Proteins co-purifying with tubulin alpha-4A (TUBA4A) from cultured mouse cells

TUBA4A is an alpha-tubulin that forms microtubules with beta-tubulins, and rare variants of its gene are associated with amyotrophic lateral sclerosis. TUBA4A was expressed as a bait in cultured mouse cells and affinity-purified, and co-purifying proteins were compared with pull-downs of GFP alone. New tubulin chains are folded by the prefoldin and CCT (TRiC) chaperonin complexes and assembled into heterodimers by tubulin-folding cofactors.

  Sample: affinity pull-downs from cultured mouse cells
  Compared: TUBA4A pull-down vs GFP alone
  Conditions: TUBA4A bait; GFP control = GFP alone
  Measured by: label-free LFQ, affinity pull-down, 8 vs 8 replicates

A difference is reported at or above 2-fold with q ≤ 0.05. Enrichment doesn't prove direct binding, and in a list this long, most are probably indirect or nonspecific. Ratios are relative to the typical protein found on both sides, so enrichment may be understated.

Of 908 proteins tested, 230 were enriched.

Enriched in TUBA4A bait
Cct6a (T-complex protein 1 subunit zeta) [P80317]: 110000x, 8/8 agree, q=4e-11; Cct5 (T-complex protein 1 subunit epsilon) [P80316]: 100000x, 8/8 agree, q=4e-12; Cct2 (T-complex protein 1 subunit beta) [P80314]: 71000x, 8/8 agree, q=3e-11; Cct7 (T-complex protein 1 subunit eta) [P80313]: 33000x, 8/8 agree, q=2e-11; Cct8 (T-complex protein 1 subunit theta) [P42932]: 13000x, 8/8 agree, q=2e-11; Tcp1 (T-complex protein 1 subunit alpha) [P11983]: 11000x, 8/8 agree, q=3e-10; Cct3 (T-complex protein 1 subunit gamma) [P80318]: 8400x, 8/8 agree, q=9e-10; Pfdn1 (Prefoldin subunit 1) [Q9CWM4]: 5200x, 8/8 agree, q=5e-11; Cct4 (T-complex protein 1 subunit delta) [P80315]: 2700x, 8/8 agree, q=6e-10; Dlgap5 (Disks large-associated protein 5) [Q8K4R9]: 1900x, 8/8 agree, q=5e-09; Tbcb (Tubulin-folding cofactor B) [Q9D1E6]: 1300x, 8/8 agree, q=2e-08.
Tuba4a (Tubulin alpha-4A chain) [P68368]: 1200x, 8/8 agree, q=8e-17; Vbp1 (Prefoldin subunit 3) [P61759]: 1100x, 8/8 agree, q=3e-09; Zc2hc1a (Zinc finger C2HC domain-containing protein 1A) [Q8BJH1]: 760x, 8/8 agree, q=6e-10; Dnaja1 (DnaJ homolog subfamily A member 1) [P63037]: 700x, 8/8 agree, q=3e-11; Stmn2 (Stathmin-2) [P55821]: 530x, 8/8 agree, q=1e-10; Tubb2a (Tubulin beta-2A chain) [Q7TMM9]: 430x, 8/8 agree, q=7e-10; Pfdn6 (Prefoldin subunit 6) [Q03958]: 390x, 8/8 agree, q=3e-11; Tubb6 (Tubulin beta-6 chain) [Q922F4]: 390x, 8/8 agree, q=1e-12; Stub1 (E3 ubiquitin-protein ligase CHIP) [Q9WUD1]: 370x, 8/8 agree, q=3e-13; Ccp110 (Centriolar coiled-coil protein of 110 kDa) [Q7TSH4]: 340x, 8/8 agree, q=8e-06; Kif14 (Kinesin-like protein) [E9Q3T3]: 320x, 8/8 agree, q=4e-07.
Pdcd5 (Programmed cell death protein 5) [P56812]: 310x, 8/8 agree, q=2e-06; Hspa8 (Heat shock cognate 71 kDa protein) [P63017]: 310x, 8/8 agree, q=1e-12; Tubb3 (Tubulin beta-3 chain) [Q9ERD7]: 200x, 8/8 agree, q=3e-13; Pfdn2 (Prefoldin subunit 2) [O70591]: 200x, 8/8 agree, q=3e-12; Hsp90ab1 (Heat shock protein HSP 90-beta) [P11499]: 190x, 8/8 agree, q=3e-10; Tubb2b (Tubulin beta-2B chain) [Q9CWF2]: 190x, 8/8 agree, q=1e-06; Hsp90aa1 (Heat shock protein HSP 90-alpha) [P07901]: 150x, 8/8 agree, q=2e-07; Stip1 (Stress-induced-phosphoprotein 1) [Q60864]: 130x, 8/8 agree, q=5e-12; Hspa5 (Endoplasmic reticulum chaperone BiP) [P20029]: 130x, 8/8 agree, q=2e-10; Tubb4b (Tubulin beta-4B chain) [P68372]: 110x, 8/8 agree, q=4e-13; Dnaja2 (DnaJ homolog subfamily A member 2) [Q9QYJ0]: 100x, 8/8 agree, q=1e-10.
Hspa4 (Heat shock 70 kDa protein 4) [Q61316]: 56x, 8/8 agree, q=2e-11; H2-D1 (H-2 class I histocompatibility antigen, D-D alpha chain) [P01900]: 51x, 8/8 agree, q=2e-11; Rplp1 (Large ribosomal subunit protein P1) [P47955]: 44x, 8/8 agree, q=2e-07; Kif2a (Kinesin-like protein KIF2A) [P28740]: 40x, 8/8 agree, q=2e-09; Fkbp8 (Peptidyl-prolyl cis-trans isomerase FKBP8) [O35465]: 33x, 8/8 agree, q=6e-10; Tubb5 (Tubulin beta-5 chain) [P99024]: 28x, 8/8 agree, q=2e-07; Bag2 (BAG family molecular chaperone regulator 2) [Q91YN9]: 24x, 8/8 agree, q=7e-09; Rpl23 (Large ribosomal subunit protein uL14) [P62830]: 22x, 8/8 agree, q=5e-08; Hsph1 (Heat shock protein 105 kDa) [Q61699]: 22x, 8/8 agree, q=4e-11; Pcmt1 (Protein-L-isoaspartate(D-aspartate) O-methyltransferase) [P23506]: 22x, 4/4 agree, q=9e-05; Gnb2 (Guanine nucleotide-binding protein G(I)/G(S)/G(T) subunit beta-2) [P62880]: 20x, 8/8 agree, q=4e-08.
Ntpcr (Cancer-related nucleoside-triphosphatase homolog) [Q9CQA9]: 19x, 8/8 agree, q=2e-07; Rps27 (Small ribosomal subunit protein eS27) [Q6ZWU9]: 18x, 8/8 agree, q=8e-13; Kpnb1 (Importin subunit beta-1) [P70168]: 15x, 8/8 agree, q=9e-09; Rpsa (Small ribosomal subunit protein uS2) [P14206]: 15x, 8/8 agree, q=1e-08; Cpt1a (Carnitine O-palmitoyltransferase 1, liver isoform) [P97742]: 12x, 4/4 agree, q=9e-05; Cdc37 (Hsp90 co-chaperone Cdc37) [Q61081]: 12x, 8/8 agree, q=1e-06; Prdx2 (Peroxiredoxin-2) [Q61171]: 11x, 8/8 agree, q=2e-09; Hax1 (HCLS1-associated protein X-1) [O35387]: 11x, 8/8 agree, q=2e-07; Atp5f1b (ATP synthase F(1) complex catalytic subunit beta, mitochondrial) [P56480]: 11x, 8/8 agree, q=1e-06; Slc25a5 (ADP/ATP translocase 2) [P51881]: 11x, 8/8 agree, q=1e-06; Tdrkh (Tudor and KH domain-containing protein) [Q80VL1]: 10x, 4/4 agree, q=0.0008.
Hspd1 (60 kDa heat shock protein, mitochondrial) [P63038]: 10x, 8/8 agree, q=5e-07; Nap1l1 (Nucleosome assembly protein 1-like 1) [P28656]: 10x, 8/8 agree, q=1e-05; Tuba1b (Tubulin alpha-1B chain) [P05213]: 9.8x, 8/8 agree, q=3e-10; Slc25a4 (ADP/ATP translocase 1) [P48962]: 9.6x, 8/8 agree, q=7e-07; Rnf126 (E3 ubiquitin-protein ligase RNF126) [Q91YL2]: 8.5x, 3/3 agree, q=0.0003; Atp2a2 (Sarcoplasmic/endoplasmic reticulum calcium ATPase 2) [O55143]: 8.5x, 8/8 agree, q=1e-06; Dnajc7 (DnaJ homolog subfamily C member 7) [Q9QYI3]: 7.6x, 8/8 agree, q=3e-10; Aldoa (Fructose-bisphosphate aldolase A) [P05064]: 7.4x, 8/8 agree, q=0.0001; Tuba1a/Tuba3a (Tubulin alpha-1A chain) [P68369]: 7x, 8/8 agree, q=7e-05; Prdx1 (Peroxiredoxin-1) [P35700]: 6.8x, 8/8 agree, q=3e-08; Rps18 (Small ribosomal subunit protein uS13) [P62270]: 6.7x, 8/8 agree, q=0.0006.
Rsf1 (Remodeling and spacing factor 1) [E9PWW9]: 6.5x, 4/4 agree, q=0.0008; Hspa9 (Stress-70 protein, mitochondrial) [P38647]: 6x, 8/8 agree, q=1e-08; Rps7 (Small ribosomal subunit protein eS7) [P62082]: 6x, 8/8 agree, q=7e-06; Sp3 (Transcription factor Sp3) [O70494]: 5.5x, 8/8 agree, q=7e-06; Rps4x (Small ribosomal subunit protein eS4) [P62702]: 5.5x, 8/8 agree, q=3e-05; Tufm (Elongation factor Tu, mitochondrial) [Q8BFR5]: 5.4x, 8/8 agree, q=5e-07; Mtfr1l (Mitochondrial fission regulator 1-like) [Q9CWE0]: 5.2x, 8/8 agree, q=3e-07; Rbbp7 (Histone-binding protein RBBP7) [Q60973]: 5x, 8/8 agree, q=1e-06; Rps13 (Small ribosomal subunit protein uS15) [P62301]: 4.9x, 8/8 agree, q=0.001; Gapdh (Glyceraldehyde-3-phosphate dehydrogenase) [P16858]: 4.7x, 8/8 agree, q=5e-07; Lgals1 (Galectin-1) [P16045]: 4.7x, 8/8 agree, q=0.0005.
Pcbp1 (Poly(rC)-binding protein 1) [P60335]: 4.7x, 8/8 agree, q=7e-06; Sec61b (Protein transport protein Sec61 subunit beta) [Q9CQS8]: 4.4x, 8/8 agree, q=1e-06; Mrpl12 (Large ribosomal subunit protein bL12m) [Q9DB15]: 4.4x, 4/4 agree, q=0.0002; Snrpe (Small nuclear ribonucleoprotein E) [P62305]: 4.4x, 6/6 agree, q=0.009; Psmd4 (26S proteasome non-ATPase regulatory subunit 4) [O35226]: 4.3x, 4/4 agree, q=0.0007; Rplp0 (Large ribosomal subunit protein uL10) [P14869]: 4.3x, 8/8 agree, q=6e-07; Ppp2r1a (Serine/threonine-protein phosphatase 2A 65 kDa regulatory subunit A alpha isoform) [Q76MZ3]: 4.3x, 8/8 agree, q=1e-05; Rps3 (Small ribosomal subunit protein uS3) [P62908]: 4.2x, 8/8 agree, q=3e-07; Lrrc59 (Leucine-rich repeat-containing protein 59) [Q922Q8]: 4.2x, 8/8 agree, q=6e-05; Tecr (Very-long-chain enoyl-CoA reductase) [Q9CY27]: 4.2x, 4/4 agree, q=0.006; Prpf19 (Pre-mRNA-processing factor 19) [Q99KP6]: 4.1x, 8/8 agree, q=0.0006.
Rpl38 (Large ribosomal subunit protein eL38) [Q9JJI8]: 3.9x, 8/8 agree, q=2e-06; Hdac1/Hdac2 (Histone deacetylase 1) [O09106]: 3.7x, 4/4 agree, q=0.003; Emd (Emerin) [O08579]: 3.7x, 8/8 agree, q=4e-05; Atp6v1a (V-type proton ATPase catalytic subunit A) [P50516]: 3.7x, 8/8 agree, q=0.0005; Nudc (Nuclear migration protein nudC) [O35685]: 3.6x, 8/8 agree, q=9e-05; Atad3a (ATPase family AAA domain-containing protein 3A) [Q925I1]: 3.6x, 8/8 agree, q=0.002; Eno1 (Alpha-enolase) [P17182]: 3.6x, 8/8 agree, q=4e-06; Bag3 (BAG family molecular chaperone regulator 3) [Q9JLV1]: 3.5x, 8/8 agree, q=8e-07; Pdia6 (Protein disulfide-isomerase A6) [Q922R8]: 3.5x, 8/8 agree, q=0.0001; Psma6 (Proteasome subunit alpha type-6) [Q9QUM9]: 3.5x, 8/8 agree, q=3e-06; Atp5f1a (ATP synthase F(1) complex subunit alpha, mitochondrial) [Q03265]: 3.5x, 8/8 agree, q=9e-05.
Rpl12 (Large ribosomal subunit protein uL11) [P35979]: 3.4x, 8/8 agree, q=9e-06; Eef2 (Elongation factor 2) [P58252]: 3.4x, 8/8 agree, q=8e-06; Pgam1 (Phosphoglycerate mutase 1) [Q9DBJ1]: 3.4x, 2/2 agree, q=0.002; Magea13 (MAGE family member A13) [Q99PA7]: 3.3x, 8/8 agree, q=7e-05; Hnrnpll (Heterogeneous nuclear ribonucleoprotein L-like) [Q921F4]: 3.3x, 5/5 agree, q=0.002; Rps2 (Small ribosomal subunit protein uS5) [P25444]: 3.3x, 8/8 agree, q=2e-06; Psma1 (Proteasome subunit alpha type-1) [Q9R1P4]: 3.3x, 8/8 agree, q=4e-05; Tk1 (Thymidine kinase, cytosolic) [P04184]: 3.2x, 7/7 agree, q=4e-05; Huwe1 (E3 ubiquitin-protein ligase HUWE1) [Q7TMY8]: 3.2x, 8/8 agree, q=0.0002; Prdx4 (Peroxiredoxin-4) [O08807]: 3.2x, 3/3 agree, q=0.002; Psmc3 (26S proteasome regulatory subunit 6A) [O88685]: 3.2x, 8/8 agree, q=9e-06.
Sp2 (Transcription factor Sp2) [Q9D2H6]: 3.1x, 8/8 agree, q=0.0005; Fkbp4 (Peptidyl-prolyl cis-trans isomerase FKBP4) [P30416]: 3.1x, 4/4 agree, q=0.0008; Tkt (Transketolase) [P40142]: 3.1x, 8/8 agree, q=0.0004; Hspb8 (Heat shock protein beta-8) [Q9JK92]: 3.1x, 8/8 agree, q=2e-05; Psmc5 (26S proteasome regulatory subunit 8) [P62196]: 3x, 8/8 agree, q=2e-06; Pcbp3 (Poly(rC)-binding protein 3) [P57722]: 3x, 7/7 agree, q=0.0003; Polr1c (DNA-directed RNA polymerases I and III subunit RPAC1) [P52432]: 3x, 5/5 agree, q=0.001; Immt (MICOS complex subunit Mic60) [Q8CAQ8]: 3x, 8/8 agree, q=0.0002; Uchl1 (Ubiquitin carboxyl-terminal hydrolase isozyme L1) [Q9R0P9]: 3x, 8/8 agree, q=0.004; H2-K1 (H-2 class I histocompatibility antigen, K-K alpha chain) [P04223]: 2.9x, 7/7 agree, q=0.0001; Tpi1 (Triosephosphate isomerase) [P17751]: 2.9x, 8/8 agree, q=2e-05.
Stmn1 (Stathmin) [P54227]: 2.9x, 7/8 agree, q=0.01; Psma5 (Proteasome subunit alpha type-5) [Q9Z2U1]: 2.9x, 4/4 agree, q=0.003; Txnl1 (Thioredoxin-like protein 1) [Q8CDN6]: 2.9x, 8/8 agree, q=0.0002; H4c1 (Histone H4) [P62806]: 2.9x, 8/8 agree, q=0.02; Atp5me (ATP synthase F(0) complex subunit e, mitochondrial) [Q06185]: 2.9x, 8/8 agree, q=8e-05; Psmc2 (26S proteasome regulatory subunit 7) [P46471]: 2.9x, 8/8 agree, q=5e-05; Nfu1 (NFU1 iron-sulfur cluster scaffold homolog, mitochondrial) [Q9QZ23]: 2.8x, 8/8 agree, q=4e-05; Gnb1 (Guanine nucleotide-binding protein G(I)/G(S)/G(T) subunit beta-1) [P62874]: 2.8x, 8/8 agree, q=9e-05; Uqcrh (Cytochrome b-c1 complex subunit 6, mitochondrial) [P99028]: 2.7x, 4/4 agree, q=0.02; As3mt (Arsenite methyltransferase) [Q91WU5]: 2.7x, 7/8 agree, q=0.02; Nob1 (RNA-binding protein NOB1) [Q8BW10]: 2.7x, 8/8 agree, q=3e-05.
Adrm1 (Proteasomal ubiquitin receptor ADRM1) [Q9JKV1]: 2.7x, 2/2 agree, q=0.004; Cox5a (Cytochrome c oxidase subunit 5A, mitochondrial) [P12787]: 2.7x, 8/8 agree, q=0.006; Iap (IgE-binding protein) [P03975]: 2.7x, 8/8 agree, q=3e-06; Farsa (Phenylalanine--tRNA ligase alpha subunit) [Q8C0C7]: 2.6x, 8/8 agree, q=0.002; Rbm39 (RNA-binding protein 39) [Q8VH51]: 2.6x, 7/7 agree, q=0.0002; Akap12 (A-kinase anchor protein 12) [Q9WTQ5]: 2.6x, 8/8 agree, q=0.004; Eef1a1 (Elongation factor 1-alpha 1) [P10126]: 2.6x, 8/8 agree, q=7e-05; Sp1 (Transcription factor Sp1) [O89090]: 2.6x, 8/8 agree, q=0.0002; Metap1 (Methionine aminopeptidase 1) [Q8BP48]: 2.5x, 7/7 agree, q=0.001; Rpn1 (Dolichyl-diphosphooligosaccharide--protein glycosyltransferase subunit 1) [Q91YQ5]: 2.5x, 8/8 agree, q=0.0003; Elob (Elongin-B) [P62869]: 2.5x, 5/5 agree, q=0.003.
Rangap1 (Ran GTPase-activating protein 1) [P46061]: 2.5x, 8/8 agree, q=0.006; Dnpep (Aspartyl aminopeptidase) [Q9Z2W0]: 2.4x, 8/8 agree, q=0.0002; Cbx1 (Chromobox protein homolog 1) [P83917]: 2.4x, 2/2 agree, q=0.03; Pkm (Pyruvate kinase PKM) [P52480]: 2.4x, 8/8 agree, q=0.0004; Rbbp4 (Histone-binding protein RBBP4) [Q60972]: 2.4x, 4/4 agree, q=0.004; Hdac10 (Polyamine deacetylase HDAC10) [Q6P3E7]: 2.4x, 8/8 agree, q=0.002; Ahsa1 (Activator of 90 kDa heat shock protein ATPase homolog 1) [Q8BK64]: 2.4x, 7/7 agree, q=0.009; Atp5po (ATP synthase peripheral stalk subunit OSCP, mitochondrial) [Q9DB20]: 2.3x, 7/7 agree, q=0.0004; Sdha (Succinate dehydrogenase [ubiquinone] flavoprotein subunit, mitochondrial) [Q8K2B3]: 2.3x, 7/7 agree, q=0.002; Rtcb (RNA-splicing ligase RtcB homolog) [Q99LF4]: 2.3x, 8/8 agree, q=1e-05; Acly (ATP-citrate synthase) [Q91V92]: 2.3x, 8/8 agree, q=0.0007.
Vcp (Transitional endoplasmic reticulum ATPase) [Q01853]: 2.3x, 8/8 agree, q=0.003; Rplp2 (Large ribosomal subunit protein P2) [P99027]: 2.3x, 8/8 agree, q=0.002; Rps26 (Small ribosomal subunit protein eS26) [P62855]: 2.3x, 8/8 agree, q=0.0008; Psmc4 (26S proteasome regulatory subunit 6B) [P54775]: 2.3x, 8/8 agree, q=0.0009; Nmt2 (Glycylpeptide N-tetradecanoyltransferase 2) [O70311]: 2.3x, 2/2 agree, q=0.01; Pdlim7 (PDZ and LIM domain protein 7) [Q3TJD7]: 2.2x, 8/8 agree, q=0.0004; Eef1g (Elongation factor 1-gamma) [Q9D8N0]: 2.2x, 8/8 agree, q=0.0003; Snrpa1 (U2 small nuclear ribonucleoprotein A') [P57784]: 2.2x, 8/8 agree, q=0.0008; Capzb (F-actin-capping protein subunit beta) [P47757]: 2.2x, 8/8 agree, q=0.0001; Rpl10a (Large ribosomal subunit protein uL1) [P53026]: 2.2x, 8/8 agree, q=7e-05; Nudt5 (ADP-sugar pyrophosphatase) [Q9JKX6]: 2.2x, 8/8 agree, q=4e-05.
Pfkp (ATP-dependent 6-phosphofructokinase, platelet type) [Q9WUA3]: 2.2x, 7/7 agree, q=0.001; Cdk4 (Cyclin-dependent kinase 4) [P30285]: 2.1x, 8/8 agree, q=0.0004; Tpp2 (Tripeptidyl-peptidase 2) [Q64514]: 2.1x, 4/4 agree, q=0.003; Park7 (Parkinson disease protein 7 homolog) [Q99LX0]: 2.1x, 8/8 agree, q=0.0002; Bub3 (Mitotic checkpoint protein BUB3) [Q9WVA3]: 2.1x, 3/3 agree, q=0.02; Psmd2 (26S proteasome non-ATPase regulatory subunit 2) [Q8VDM4]: 2.1x, 4/4 agree, q=0.01; Emc8 (ER membrane protein complex subunit 8) [O70378]: 2.1x, 3/3 agree, q=0.02; E9Q212: 2.1x, 8/8 agree, q=0.006; Mat2a (S-adenosylmethionine synthase isoform type-2) [Q3THS6]: 2.1x, 6/6 agree, q=0.002; Uba1 (Ubiquitin-like modifier-activating enzyme 1) [Q02053]: 2x, 4/4 agree, q=0.004; Frmd4a (FERM domain-containing protein 4A) [Q8BIE6]: 2x, 8/8 agree, q=9e-05.
Impa1 (Inositol monophosphatase 1) [O55023]: 2x, 8/8 agree, q=0.003.

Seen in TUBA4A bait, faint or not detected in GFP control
Txndc9 (Thioredoxin domain-containing protein 9) [Q9CQ79]: 8/8 replicates; Pfdn5 (Prefoldin subunit 5) [Q9WU28]: 8/8 replicates; Cep97 (Centrosomal protein of 97 kDa) [Q9CZ62]: 8/8 replicates; Hyou1 (Hypoxia up-regulated protein 1) [Q9JKR6]: 8/8 replicates; Sdf2 (Stromal cell-derived factor 2) [Q9DCT5]: 8/8 replicates; Dnajb12 (DnaJ homolog subfamily B member 12) [Q9QYI4]: 8/8 replicates; Tcp11l2 (T-complex protein 11-like protein 2) [Q8K1H7]: 8/8 replicates; Aifm1 (Apoptosis-inducing factor 1, mitochondrial) [Q9Z0X1]: 8/8 replicates; Hspa2 (Heat shock-related 70 kDa protein 2) [P17156]: 8/8 replicates; Mllt11 (Protein AF1q) [P97783]: 8/8 replicates; Yme1l1 (ATP-dependent zinc metalloprotease YME1L1) [O88967]: 8/8 replicates; Dnaja3 (DnaJ homolog subfamily A member 3, mitochondrial) [Q99M87]: 8/8 replicates; Ndufa4 (Cytochrome c oxidase subunit NDUFA4) [Q62425]: 8/8 replicates.
Pip4p1 (Type 1 phosphatidylinositol 4,5-bisphosphate 4-phosphatase) [Q3TWL2]: 8/8 replicates; Raf1 (RAF proto-oncogene serine/threonine-protein kinase) [Q99N57]: 8/8 replicates; Atp5f1c (ATP synthase F(1) complex subunit gamma, mitochondrial) [Q91VR2]: 8/8 replicates; Acsl4 (Long-chain-fatty-acid--CoA ligase 4) [Q9QUJ7]: 8/8 replicates; Psma7 (Proteasome subunit alpha type-7) [Q9Z2U0]: 8/8 replicates; Higd1a (HIG1 domain family member 1A, mitochondrial) [Q9JLR9]: 7/8 replicates; Stmn3 (Stathmin-3) [O70166]: 8/8 replicates; Slc25a22 (Mitochondrial glutamate carrier 1) [Q9D6M3]: 8/8 replicates; Atp5mk (ATP synthase F(0) complex subunit k, mitochondrial) [Q78IK2]: 8/8 replicates; Bsg (Basigin) [P18572]: 8/8 replicates; Cisd3 (CDGSH iron-sulfur domain-containing protein 3, mitochondrial) [B1AR13]: 8/8 replicates; Slc25a3 (Solute carrier family 25 member 3) [Q8VEM8]: 8/8 replicates; Far1 (Fatty acyl-CoA reductase 1) [Q922J9]: 8/8 replicates.
Adam9 (Disintegrin and metalloproteinase domain-containing protein 9) [Q61072]: 8/8 replicates; Sv2c (Synaptic vesicle glycoprotein 2C) [Q69ZS6]: 8/8 replicates; Timm21 (Mitochondrial import inner membrane translocase subunit Tim21) [Q8CCM6]: 8/8 replicates; Tomm70 (Mitochondrial import receptor subunit TOM70) [Q9CZW5]: 8/8 replicates; Psmb6 (Proteasome subunit beta type-6) [Q60692]: 8/8 replicates; Canx (Calnexin) [P35564]: 7/8 replicates; Eloc (Elongin-C) [P83940]: 8/8 replicates; Usp5 (Ubiquitin carboxyl-terminal hydrolase 5) [P56399]: 8/8 replicates; Bag5 (BAG family molecular chaperone regulator 5) [Q8CI32]: 7/8 replicates; Cpap (Centrosomal P4.1-associated protein) [Q569L8]: 8/8 replicates; Ubl4a (Ubiquitin-like protein 4A) [P21126]: 7/8 replicates; Hspbp1 (Hsp70-binding protein 1) [Q99P31]: 8/8 replicates; Lsm5 (U6 snRNA-associated Sm-like protein LSm5) [P62322]: 8/8 replicates.
Ttl (Tubulin--tyrosine ligase) [P38585]: 8/8 replicates; Kif18b (Kinesin-like protein KIF18B) [Q6PFD6]: 8/8 replicates; Ndufa9 (NADH dehydrogenase [ubiquinone] 1 alpha subcomplex subunit 9, mitochondrial) [Q9DC69]: 8/8 replicates; Ndufa8 (NADH dehydrogenase [ubiquinone] 1 alpha subcomplex subunit 8) [Q9DCJ5]: 8/8 replicates; Cyc1 (Cytochrome c1, heme protein, mitochondrial) [Q9D0M3]: 7/8 replicates; Armc6 (Armadillo repeat-containing protein 6) [Q8BNU0]: 8/8 replicates; Qsox2 (Sulfhydryl oxidase 2) [Q3TMX7]: 7/8 replicates; H3c1 (Histone H3.1) [P68433]: 7/8 replicates; Stx17 (Syntaxin-17) [Q9D0I4]: 7/8 replicates; Ckap4 (Cytoskeleton-associated protein 4) [Q8BMK4]: 7/8 replicates; Cand2 (Cullin-associated NEDD8-dissociated protein 2) [Q6ZQ73]: 7/8 replicates; Tp53inp2 (Tumor protein p53-inducible nuclear protein 2) [Q8CFU8]: 8/8 replicates; Dpy30 (Protein dpy-30 homolog) [Q99LT0]: 7/8 replicates.
Dcakd (Dephospho-CoA kinase domain-containing protein) [Q8BHC4]: 8/8 replicates.

The top of the list is dominated by all eight CCT chaperonin subunits, prefoldin subunits and tubulin-folding cofactor B, the machinery that folds newly made tubulin. Beta-tubulins (Tubb2a, Tubb2b, Tubb3, Tubb6) and the tubulin-binding Stathmin-2 are enriched as expected for a tubulin partner. Because endogenous alpha-tubulins share many peptides with the bait, enrichment of individual tubulin isoforms should be read with care.